Title: ZMO0509 – Uncharacterized protein, Zymomonas mobilis

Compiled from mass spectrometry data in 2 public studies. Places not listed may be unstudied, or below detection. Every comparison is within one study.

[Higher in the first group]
* cellobiose-adapted growth vs glucose growth [cell pellets of Zymomonas mobilis ZM4 expressing Caulobacter crescentus glycosyl hydrolase GH3]: 3.2x (n=3)

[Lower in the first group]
* sucrose-adapted growth vs glucose growth [extracellular fraction (culture supernatant) of Zymomonas mobilis ZM4 expressing Caulobacter crescentus glycosyl hydrolase GH3]: 1.9x (n=3)
* 0.15 M isobutanol vs untreated minimal medium [Zymomonas mobilis ZM4 cultures grown anaerobically]: 2x (n=4)